## ZNF69 (Zinc finger protein 69), Homo sapiens

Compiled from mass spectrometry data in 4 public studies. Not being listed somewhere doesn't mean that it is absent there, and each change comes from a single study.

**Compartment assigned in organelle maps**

nucleus: NCI-H1975 cells

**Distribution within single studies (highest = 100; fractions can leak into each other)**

RCH-ACV cells 100, Kasumi-9 cells 89, BE-13 cells 68, SUP-B15 cells 56, down to CCRF-SB cells 8

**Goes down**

human hiPSC-derived Ngn2-induced neurons vs human hiPSCs; Ngn2-induced neurons (18 days) vs hiPSCs: 4.2-fold (n=2)
human KOLF2.1J iPSCs differentiated into neurons in culture; day 3 of neuronal differentiation vs undifferentiated iPSCs: 5-fold (n=5)
human KOLF2.1J iPSCs differentiated into neurons in culture; day 7 of neuronal differentiation vs undifferentiated iPSCs: 3.6-fold (n=5)
human KOLF2.1J iPSCs differentiated into neurons in culture; day 10 of neuronal differentiation vs undifferentiated iPSCs: 3.1-fold (n=5)
human KOLF2.1J iPSCs differentiated into neurons in culture; day 14 of neuronal differentiation vs undifferentiated iPSCs: 4.4-fold (n=5)